LIM and SH3 domain protein 1 (JEQ12_002850) in Ovis aries

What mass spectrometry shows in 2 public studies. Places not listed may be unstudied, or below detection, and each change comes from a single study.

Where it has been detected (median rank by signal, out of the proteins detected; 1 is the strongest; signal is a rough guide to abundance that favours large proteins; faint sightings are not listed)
- liver: rank 610 of 4800 (1 study)

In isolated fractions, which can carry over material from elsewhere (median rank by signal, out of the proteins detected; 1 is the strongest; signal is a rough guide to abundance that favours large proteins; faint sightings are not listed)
- amniotic epithelial cells, microvesicle-depleted culture medium: rank 110 of 2100 (1 study)
- amniotic epithelial cells, culture medium: rank 120 of 2400 (1 study)